# Pseudomonas aeruginosa dtd, D-aminoacyl-tRNA deacylase

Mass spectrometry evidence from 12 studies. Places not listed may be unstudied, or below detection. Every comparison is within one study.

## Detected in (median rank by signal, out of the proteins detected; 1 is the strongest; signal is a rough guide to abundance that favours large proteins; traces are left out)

- cultured cells (Pseudomonas aeruginosa with Pseudomonas phage phiKZ) — no. 1600 of 2700 (1 study)
- cultured cells — no. 1600 of 2600 (10 studies, middle half 1400 to 1900)

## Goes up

- nutrient-replete growth vs 48 h nitrogen starvation [Pseudomonas aeruginosa UCBPP-PA14 cells in MOPS minimal medium]: 4x (n=4)
- 6 h vs 1 h of growth [Pseudomonas aeruginosa PA14 liquid cultures]: 2.1x (n=4)
- 10 µM D3 vs DMSO [Pseudomonas aeruginosa PAO1 cells]: 1.6x (n=4)

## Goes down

- 3 h vs 1 h of growth [Pseudomonas aeruginosa PA14 liquid cultures]: 1.8x (n=4)